# Eggerthella lenta strain Valencia culture supernatant versus uninoculated defined medium with 10 mM acetate

Eggerthella lenta is a gut Actinobacterium that does not ferment sugars. Here strain Valencia was grown anaerobically for 50 hours in a defined medium (EDM1) with 10 mM acetate, which the study identifies as a key carbon source. Its spent supernatant was compared with uninoculated medium incubated alongside, so the differences show what the bacterium takes up from or releases into the medium.

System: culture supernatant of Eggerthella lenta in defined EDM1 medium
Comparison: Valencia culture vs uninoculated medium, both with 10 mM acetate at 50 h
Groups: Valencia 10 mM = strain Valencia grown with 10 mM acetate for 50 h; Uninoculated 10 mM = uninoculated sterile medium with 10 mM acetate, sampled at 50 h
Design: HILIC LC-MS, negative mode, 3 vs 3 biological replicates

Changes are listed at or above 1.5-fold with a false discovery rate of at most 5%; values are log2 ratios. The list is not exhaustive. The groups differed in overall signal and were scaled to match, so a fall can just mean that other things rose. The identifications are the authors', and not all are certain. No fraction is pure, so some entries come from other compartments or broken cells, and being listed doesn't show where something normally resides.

Of 59 compounds tested, 17 were higher and 3 lower in “Valencia 10 mM” than in “Uninoculated 10 mM”.

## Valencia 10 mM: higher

| molecule | log2 fold change |
| --- | --- |
| Orotic acid | +4.8 |
| Indoleacetic acid | +4.6 |
| Glutamine | +4.2 |
| Ornithine | +4.0 |
| N-Acetyltryptophan | +3.8 |
| N-Acetylornithine | +3.6 |
| Thymidine | +3.5 |
| Citrulline | +3.4 |
| Threonic acid | +3.2 |
| 4,6-Dihydroxypyrimidine | +3.2 |
| Glutamic acid | +2.9 |
| Leucinic acid | +1.7 |
| Phenyllactic acid | +1.7 |
| Lysine | +1.3 |
| Indolelactic acid | +1.0 |

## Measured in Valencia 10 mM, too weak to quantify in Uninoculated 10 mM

| name | replicates detected |
| --- | --- |
| Uridine | 3/3 |
| Inosine | 3/3 |

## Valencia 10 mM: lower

| molecule | log2 fold change |
| --- | --- |
| Pro-Arg | -7.6 |
| Ile-Arg | -4.7 |
| Pantothenic acid | -3.4 |

Ornithine and citrulline accumulate while the arginine-containing dipeptides Pro-Arg and Ile-Arg are depleted, which fits arginine catabolism through the arginine deiminase pathway that E. lenta uses to make ATP. Pantothenic acid falls, consistent with uptake of this vitamin from the medium.